Chlorocebus sabaeus RAB6A RAB6A, member RAS oncogene family [A0A0D9QVN1]

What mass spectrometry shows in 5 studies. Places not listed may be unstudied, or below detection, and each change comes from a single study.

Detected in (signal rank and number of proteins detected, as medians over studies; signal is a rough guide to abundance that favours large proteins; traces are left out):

  COS-7 cells	#760 of 7900 (1 study)
  Vero E6 cells (Chlorocebus sabaeus with Severe acute respiratory syndrome coronavirus 2)	#880 of 4300 (4 studies, 550 to 3100)
  Vero E6 cells	#2300 of 5100 (2 studies, 1300 to 3300)